# Beta-lactamase-like protein 2 (LACTB2), Canis lupus

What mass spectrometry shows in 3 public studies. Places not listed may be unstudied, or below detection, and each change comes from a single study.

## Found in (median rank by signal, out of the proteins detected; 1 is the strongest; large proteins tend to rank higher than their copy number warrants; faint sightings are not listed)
  mammary tumor; no. 990 of 2000 (1 study)
  endothelial colony-forming cells; no. 2000 of 7200 (1 study)

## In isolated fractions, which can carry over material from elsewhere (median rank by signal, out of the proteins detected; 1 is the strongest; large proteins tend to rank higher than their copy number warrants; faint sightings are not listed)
  proximal colon, mucus; no. 860 of 3200 (1 study)